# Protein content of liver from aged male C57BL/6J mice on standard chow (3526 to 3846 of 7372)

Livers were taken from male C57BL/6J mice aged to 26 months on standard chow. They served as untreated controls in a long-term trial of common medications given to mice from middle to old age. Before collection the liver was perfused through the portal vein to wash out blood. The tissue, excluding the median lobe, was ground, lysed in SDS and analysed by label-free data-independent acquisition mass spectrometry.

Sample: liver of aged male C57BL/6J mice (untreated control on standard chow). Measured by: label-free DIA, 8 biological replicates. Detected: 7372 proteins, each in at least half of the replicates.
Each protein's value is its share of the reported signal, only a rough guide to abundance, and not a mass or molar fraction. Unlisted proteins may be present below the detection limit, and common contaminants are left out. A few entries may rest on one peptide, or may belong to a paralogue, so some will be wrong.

Rank	Gene	Accession	Amount (ppm)	Detected in
3526	Sh3glb2	Q8R3V5	11	8/8
3527	Wdr13	Q91V09	11	8/8
3528	Ctnna2	Q61301	11	8/8
3529	Nars2	Q8BGV0	11	8/8
3530	Elac2	Q80Y81	11	8/8
3531	Rpa2	Q62193	11	8/8
3532	Bpnt2	Q80V26	11	8/8
3533	Itprid2	Q922B9	11	8/8
3534	Il1rap	Q61730	11	8/8
3535	Cant1	Q8VCF1	11	8/8
3536	Uprt	B1AVZ0	11	8/8
3537	Lnpk	Q7TQ95	11	8/8
3538	Nup155	Q99P88	11	8/8
3539	Coa6	Q8BGD8	11	8/8
3540	Wdr82	Q8BFQ4	11	8/8
3541	Exosc5	Q9CRA8	11	8/8
3542	Cox7a1	P56392	11	8/8
3543	Mrto4	Q9D0I8	11	8/8
3544	Aamdc	Q8R0P4	11	8/8
3545	Sdhaf1	Q3U276	11	8/8
3546	Ndufaf7	Q9CWG8	11	8/8
3547	Frk	Q922K9	11	8/8
3548	Pex13	Q9D0K1	11	8/8
3549	Rnf185	Q91YT2	11	8/8
3550	Numa1	E9Q7G0	11	8/8
3551	Ablim3	Q69ZX8	11	8/8
3552	Hax1	O35387	11	8/8
3553	Zbtb20	Q8K0L9	11	8/8
3554	Cpsf1	Q9EPU4	11	8/8
3555	Cyp7a1	Q64505	11	8/8
3556	Hook2	Q7TMK6	11	8/8
3557	Htatsf1	Q8BGC0	11	8/8
3558	Syne1	Q6ZWR6	11	8/8
3559	P01680	P01680	11	8/8
3560	Mtfr1l	Q9CWE0	11	8/8
3561	Golga5	Q9QYE6	11	8/8
3562	Rufy3	Q9D394	11	8/8
3563	Adtrp	Q8C138	11	7/8
3564	Fadd	Q61160	11	8/8
3565	Rab17	P35292	11	8/8
3566	Pds5a	Q6A026	11	8/8
3567	Tcf7l2	Q924A0	11	6/8
3568	Cgnl1	Q6AW69	11	8/8
3569	Slc12a7	Q9WVL3	11	8/8
3570	Elmo3	Q8BYZ7	11	8/8
3571	Itpr1	P11881	11	8/8
3572	Prpf4	Q9DAW6	11	8/8
3573	Cyp2b10	P12791	11	8/8
3574	Pex26	Q8BGI5	11	8/8
3575	Hars2	Q99KK9	11	8/8
3576	Ifih1	Q8R5F7	11	8/8
3577	Epm2a	Q9WUA5	11	8/8
3578	Sltm	Q8CH25	11	8/8
3579	Dnah5	Q8VHE6	11	8/8
3580	Etfrf1	Q91V16	11	8/8
3581	Washc5	Q8C2E7	11	8/8
3582	Dnajc2	P54103	11	8/8
3583	Dnajc8	Q6NZB0	11	8/8
3584	Carnmt1	Q80UY1	11	8/8
3585	Stam2	O88811	11	8/8
3586	Mrpl27	Q99N92	11	8/8
3587	Mrpl3	Q99N95	11	8/8
3588	Man1a2/Man1a1	P39098	11	8/8
3589	Stx18	Q8VDS8	11	8/8
3590	Cdc123	Q8CII2	11	8/8
3591	Nek9	Q8K1R7	11	8/8
3592	Ifit1	Q64282	11	8/8
3593	Alg9	Q8VDI9	11	8/8
3594	Rbm10	Q99KG3	11	8/8
3595	Drap1	Q9D6N5	11	8/8
3596	Npl	Q9DCJ9	11	8/8
3597	Shfl	Q8CAK3	11	8/8
3598	Adck5	Q80V03	11	8/8
3599	Nherf2	Q9JHL1	11	8/8
3600	Trim23	Q8BGX0	11	8/8
3601	Rock1	P70335	11	8/8
3602	Znf800	Q0VEE6	11	8/8
3603	Mms19	Q9D071	11	8/8
3604	Mtus1	Q5HZI1	11	8/8
3605	Dctn3	Q9Z0Y1	11	8/8
3606	Ccdc134	Q8C7V8	11	8/8
3607	Jak1	P52332	11	8/8
3608	Adap2	Q8R2V5	11	8/8
3609	Mon2	Q80TL7	11	8/8
3610	Ncbp1	Q3UYV9	11	8/8
3611	Yipf4	Q8C407	11	8/8
3612	Ttyh2	Q3TH73	11	8/8
3613	Axl	Q00993	11	8/8
3614	Rragc	Q99K70	11	8/8
3615	Slco2a1	Q9EPT5	11	8/8
3616	Gpcpd1	Q8C0L9	11	8/8
3617	Vamp7	P70280	11	8/8
3618	Nrn1	Q8CFV4	11	8/8
3619	Zc3h14	Q8BJ05	11	8/8
3620	Lrrfip2	Q91WK0	11	8/8
3621	Itpr2	Q9Z329	11	8/8
3622	Rarres2	Q9DD06	11	8/8
3623	Masp2	Q91WP0	11	8/8
3624	Pglyrp2	Q8VCS0	11	8/8
3625	Tsnax	Q9QZE7	10	8/8
3626	Golga2	Q921M4	10	8/8
3627	Ubac2	Q8R1K1	10	8/8
3628	Mtss1	Q8R1S4	10	8/8
3629	Washc3	Q9CR27	10	8/8
3630	Lrrc40	Q9CRC8	10	8/8
3631	Eif4g3	Q80XI3	10	8/8
3632	Adck1	Q9D0L4	10	8/8
3633	Pde3b	Q61409	10	8/8
3634	Fam114a1	Q9D281	10	8/8
3635	C9	P06683	10	8/8
3636	Kdsr	Q6GV12	10	8/8
3637	Trappc5	Q9CQA1	10	8/8
3638	Ggt5	Q9Z2A9	10	8/8
3639	Clasp2	Q8BRT1	10	8/8
3640	Pea15	Q62048	10	8/8
3641	Efr3a	Q8BG67	10	8/8
3642	Igfbp2	P47877	10	8/8
3643	Mrps11	Q9DCA2	10	8/8
3644	Arpp19	P56212	10	7/8
3645	Pgap1	Q3UUQ7	10	8/8
3646	Crp	P14847	10	8/8
3647	Galc	P54818	10	8/8
3648	Snx7	Q9CY18	10	8/8
3649	Ppie	Q9QZH3	10	8/8
3650	Dtymk	P97930	10	8/8
3651	Arrb2	Q91YI4	10	8/8
3652	Dennd10	Q9D8N2	10	8/8
3653	Fabp7	P51880	10	8/8
3654	Igfbp5	Q07079	10	6/8
3655	Igfbp4	P47879	10	8/8
3656	Ppp1r12c	Q3UMT1	10	8/8
3657	Dmxl1	Q6PNC0	10	8/8
3658	Itsn2	Q9Z0R6	10	8/8
3659	Bcas3	Q8CCN5	10	8/8
3660	Wipi1	Q8R3E3	10	8/8
3661	Cstf3	Q99LI7	10	8/8
3662	Gatad2a	Q8CHY6	10	8/8
3663	Rwdd4	Q9CPR1	10	8/8
3664	Trip12	G5E870	10	8/8
3665	Itga2b	Q9QUM0	10	8/8
3666	Ank1	Q02357	10	8/8
3667	Anp32e	P97822	10	8/8
3668	Proc	P33587	10	8/8
3669	Fscn1	Q61553	10	8/8
3670	Ankrd28	Q505D1	10	8/8
3671	Sumf2	Q8BPG6	10	8/8
3672	Ppfibp1	Q8C8U0	10	8/8
3673	Yipf5	Q9EQQ2	10	8/8
3674	Q80WR5	Q80WR5	10	8/8
3675	Ppp1r12b/Ppp1r12a	Q8BG95	10	8/8
3676	Zranb2	Q9R020	10	8/8
3677	Akt2	Q60823	10	8/8
3678	Tnc	Q80YX1	10	8/8
3679	Unc45a	Q99KD5	10	8/8
3680	Ints1	Q6P4S8	10	8/8
3681	Papss1	Q60967	10	8/8
3682	Rnf126	Q91YL2	10	8/8
3683	Amy2a5	P00688	10	8/8
3684	Alg3	Q8K2A8	10	8/8
3685	Trmt5	Q9D0C4	10	8/8
3686	Chd5/Chd4	A2A8L1	10	6/8
3687	Ctso	Q8BM88	10	8/8
3688	Magix	Q4KL35	10	8/8
3689	Fcsk	Q7TMC8	10	8/8
3690	Nek7	Q9ES74	10	8/8
3691	Pank4	Q80YV4	10	8/8
3692	Mme	Q61391	10	8/8
3693	Commd10	Q8JZY2	10	8/8
3694	Cbr2/Dcxr	P08074	10	7/8
3695	Strn3	Q9ERG2	10	8/8
3696	Adipoq	Q60994	10	8/8
3697	Naa30	Q8CES0	10	8/8
3698	Tax1bp1	Q3UKC1	10	8/8
3699	Eif2d	Q61211	10	8/8
3700	Appl1	Q8K3H0	10	8/8
3701	Atp2a1	Q8R429	10	5/8
3702	Bag1	Q60739	10	8/8
3703	Top2a/Top2b	Q01320	10	8/8
3704	Abcb6	Q9DC29	10	8/8
3705	Prpf31	Q8CCF0	10	8/8
3706	Cnot2	Q8C5L3	10	8/8
3707	Bcs1l	Q9CZP5	10	8/8
3708	Znf622	Q91VY9	10	8/8
3709	Slc9c1	Q6UJY2	10	8/8
3710	Tstd3	Q9D0B5	10	8/8
3711	Tcf25	Q8R3L2	10	8/8
3712	P01723	P01723	10	8/8
3713	Cog4	Q8R1U1	10	8/8
3714	Ambra1	A2AH22	10	8/8
3715	Coq5	Q9CXI0	10	8/8
3716	Stard4	Q99JV5	10	8/8
3717	Cnot10	Q8BH15	10	8/8
3718	Cmtm8	Q9CZR4	10	6/8
3719	Strbp/Ilf3	Q91WM1	9.9	8/8
3720	Phactr4	Q501J7	9.9	8/8
3721	Lipt1	Q8VCM4	9.9	8/8
3722	Znf598	Q80YR4	9.9	8/8
3723	Tsr2	Q8C8T8	9.9	8/8
3724	Arfgef1	G3X9K3	9.9	8/8
3725	Hk1	P17710	9.9	8/8
3726	Trim32	Q8CH72	9.9	8/8
3727	Ranbp6/Ipo5	Q8BIV3	9.9	6/8
3728	Synpo2l	Q8BWB1	9.9	5/8
3729	Susd2	Q9DBX3	9.9	8/8
3730	P2rx4	Q9JJX6	9.9	8/8
3731	Rps6kb1	Q8BSK8	9.9	8/8
3732	Brd2	Q7JJ13	9.9	8/8
3733	Afm	O89020	9.9	8/8
3734	Rps6ka1/Rps6ka3	P18653	9.9	8/8
3735	Ogfod3	Q9D136	9.9	8/8
3736	Dtnb/Dtna	O70585	9.9	8/8
3737	Slain2	Q8CI08	9.8	8/8
3738	Cfdp1	O88271	9.8	8/8
3739	Neu1	O35657	9.8	8/8
3740	Epm2aip1	Q8VEH5	9.8	8/8
3741	Nup214	Q80U93	9.8	8/8
3742	Nup133	Q8R0G9	9.8	8/8
3743	Zc3h11a	Q6NZF1	9.8	8/8
3744	P04945	P04945	9.8	6/8
3745	Luc7l	Q9CYI4	9.8	8/8
3746	Yipf1	Q91VU1	9.8	8/8
3747	Eif2ak2	Q03963	9.8	8/8
3748	Ccdc9	Q8VC31	9.8	8/8
3749	Rft1	Q8C3B8	9.8	8/8
3750	Stx5	Q8K1E0	9.8	8/8
3751	Ivns1abp	Q920Q8	9.8	8/8
3752	Mtm1	Q9Z2C5	9.8	8/8
3753	Gabarapl2	P60521	9.8	8/8
3754	Pstpip2	Q99M15	9.8	8/8
3755	Thoc6	Q5U4D9	9.7	8/8
3756	Ears2	Q9CXJ1	9.7	8/8
3757	Itih3	Q61704	9.7	8/8
3758	Ybx3	Q9JKB3	9.7	8/8
3759	Safb2	Q80YR5	9.7	8/8
3760	Letmd1	Q924L1	9.7	8/8
3761	Nup54	Q8BTS4	9.7	8/8
3762	Nmnat1	Q9EPA7	9.7	8/8
3763	Itfg1	Q99KW9	9.7	8/8
3764	Degs1	O09005	9.7	7/8
3765	Lsm14a	Q8K2F8	9.7	8/8
3766	Hdac6	Q9Z2V5	9.7	8/8
3767	Aars2	Q14CH7	9.7	8/8
3768	Naalad2	Q9CZR2	9.7	8/8
3769	Plscr1	Q9JJ00	9.7	8/8
3770	Tbcd	Q8BYA0	9.7	8/8
3771	Slc25a51	Q5HZI9	9.7	8/8
3772	Tom1l2	Q5SRX1	9.7	8/8
3773	Polr2a	P08775	9.6	8/8
3774	Pkn1	P70268	9.6	8/8
3775	Fyco1	Q8VDC1	9.6	8/8
3776	Nid2	O88322	9.6	8/8
3777	Casp7	P97864	9.6	8/8
3778	Ormdl1	Q921I0	9.6	8/8
3779	Sod3	O09164	9.6	8/8
3780	Zfand6	Q9DCH6	9.6	8/8
3781	Gtf2f1	Q3THK3	9.6	8/8
3782	Zpr1	Q62384	9.6	8/8
3783	Parp4	E9PYK3	9.6	8/8
3784	Pnlip	Q6P8U6	9.5	6/8
3785	Sumf1	Q8R0F3	9.5	8/8
3786	Fn3k	Q9ER35	9.5	8/8
3787	Defa20	Q45VN2	9.5	8/8
3788	Emilin1	Q99K41	9.5	8/8
3789	Pum1	Q80U78	9.5	8/8
3790	Arih2	Q9Z1K6	9.5	8/8
3791	Bloc1s3	Q5U5M8	9.5	8/8
3792	Vps39	Q8R5L3	9.5	8/8
3793	Stk11ip	Q3TAA7	9.5	8/8
3794	Cmtr1	Q9DBC3	9.5	8/8
3795	Tefm	Q5SSK3	9.5	8/8
3796	Mtr	A6H5Y3	9.5	8/8
3797	Ptgr1	Q91YR9	9.5	8/8
3798	Ninj1	O70131	9.5	8/8
3799	Syne2	Q6ZWQ0	9.5	8/8
3800	Tor1b	Q9ER41	9.5	8/8
3801	Rabac1	Q9Z0S9	9.5	8/8
3802	Smim12	Q78RX3	9.5	8/8
3803	Golph3	Q9CRA5	9.5	8/8
3804	Nat10	Q8K224	9.5	8/8
3805	Uqcc3	Q8K2T4	9.5	8/8
3806	Glg1	Q61543	9.5	8/8
3807	Elp2	Q91WG4	9.5	8/8
3808	Aif1	O70200	9.4	8/8
3809	Tdrp	Q8C5P7	9.4	8/8
3810	Rptor	Q8K4Q0	9.4	8/8
3811	Rab24	P35290	9.4	8/8
3812	FRRS1	Q8K385	9.4	8/8
3813	Uros	P51163	9.4	8/8
3814	Fxr2	Q9WVR4	9.4	8/8
3815	Commd5	Q8R395	9.4	8/8
3816	Mff	Q6PCP5	9.4	8/8
3817	Hexim1	Q8R409	9.4	8/8
3818	Ubl4a	P21126	9.4	8/8
3819	Dpysl3	Q62188	9.4	8/8
3820	Fgf1	P61148	9.4	8/8
3821	Pfn3	Q9DAD6	9.4	7/8
3822	Serpina10	Q8R121	9.4	8/8
3823	Bcas2	Q9D287	9.4	8/8
3824	Apoc2	Q05020	9.4	7/8
3825	Rnase4	Q9JJH1	9.4	8/8
3826	Vps51	Q3UVL4	9.4	8/8
3827	S100a4	P07091	9.4	8/8
3828	Mrpl54	Q9CPW3	9.4	8/8
3829	Ttc1	Q91Z38	9.4	8/8
3830	Dmac2l	Q9CRA7	9.4	8/8
3831	Ube4b	Q9ES00	9.4	8/8
3832	Gbp3	Q61107	9.4	8/8
3833	Mndal/Ifi204	D0QMC3	9.3	8/8
3834	Tcea3	P23881	9.3	8/8
3835	Otud6b	Q8K2H2	9.3	8/8
3836	Tex2	Q6ZPJ0	9.3	8/8
3837	Wwp2	Q9DBH0	9.3	8/8
3838	Bag5	Q8CI32	9.3	8/8
3839	Mtrex	Q9CZU3	9.3	8/8
3840	Adck2	Q6NSR3	9.3	8/8
3841	Sema4g	Q9WUH7	9.3	8/8
3842	Cadm1	Q8R5M8	9.3	8/8
3843	Ascc2	Q91WR3	9.3	8/8
3844	Agfg1	Q8K2K6	9.3	8/8
3845	Atg5	Q99J83	9.3	8/8
3846	Armc10	Q9D0L7	9.3	8/8